Histocompatibility minor 13 (HM13), Equus caballus

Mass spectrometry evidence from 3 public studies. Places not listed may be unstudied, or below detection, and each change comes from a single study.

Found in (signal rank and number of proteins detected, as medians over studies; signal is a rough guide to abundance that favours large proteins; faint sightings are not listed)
- superficial digital flexor tendon  #760 of 4600 (1 study)
- deep digital flexor tendon  #710 of 3900 (1 study)
- common digital extensor tendon  #880 of 3800 (1 study)
- myofibroblasts  #1800 of 3200 (1 study)
- articular cartilage  #2000 of 3000 (1 study)